## Arabidopsis thaliana At5g11560 (ER membrane protein complex subunit 1) [AT5G11560]

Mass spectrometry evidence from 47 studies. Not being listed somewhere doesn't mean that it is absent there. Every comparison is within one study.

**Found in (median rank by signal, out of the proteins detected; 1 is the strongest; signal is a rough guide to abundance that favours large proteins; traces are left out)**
root  no. 660 of 6600 (5 studies, 430 to 1400)
leaf epidermis (Arabidopsis thaliana with Fusarium graminearum)  no. 510 of 3600 (1 study)
leaf epidermis  no. 660 of 3700 (1 study)
seed  no. 1200 of 7800 (1 study)
mature pollen  no. 820 of 3700 (1 study)
shoot  no. 1300 of 6000 (3 studies, 1100 to 1700)
seedling  no. 1200 of 3900 (16 studies, middle half 970 to 1500)
cultured cells  no. 1100 of 3500 (3 studies, 1000 to 1200)
rosette  no. 1400 of 4600 (2 studies, 1000 to 1700)
cell suspension culture  no. 1500 of 4800 (1 study)
leaf  no. 1200 of 2900 (6 studies, 720 to 2400)
dry seed  no. 1300 of 2800 (1 study)
whole plant  no. 1700 of 4600 (5 studies, 760 to 6100)
seedling (Arabidopsis thaliana with Actinacidiphila bryophytorum)  no. 1600 of 2400 (1 study)
seedling (Arabidopsis thaliana with Actinacidiphila cocklensis)  no. 1600 of 2400 (1 study)

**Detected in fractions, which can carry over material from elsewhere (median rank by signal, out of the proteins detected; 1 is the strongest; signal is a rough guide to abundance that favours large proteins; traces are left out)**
root, plasma membrane  no. 240 of 4800 (1 study)
inflorescence, nuclei-enriched extract  no. 240 of 3200 (1 study)
leaf, membranes  no. 330 of 1500 (1 study)
seed, polysomes  no. 920 of 5300 (1 study)
seed, monosomes  no. 1400 of 6300 (1 study)

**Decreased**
carbon starvation vs control with carbon — Arabidopsis thaliana Col-0 plants — 2.4× (n=4)
nitrogen starvation vs control with nitrogen, in atg5 knockout — Arabidopsis thaliana plants — 1.6× (n=4)
nitrogen starvation vs control with nitrogen, in atg7 knockout — Arabidopsis thaliana plants — 1.6× (n=4)

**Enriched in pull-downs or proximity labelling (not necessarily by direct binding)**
SWP73B-YFP pull-down vs YFP-only control — anti-GFP pull-downs from three-week-old Arabidopsis thaliana plants — quantified only in SWP73B bait (n=6)
TurboID-ROP6 pull-down vs TurboID-YFP alone, both mock-treated — streptavidin pull-downs from 7-day-old Arabidopsis thaliana seedlings expressing TurboID-Venus-ROP6 vs streptavidin pull-downs from 7-day-old Arabidopsis thaliana seedlings expressing TurboID-YFP — 4.6× (n=3)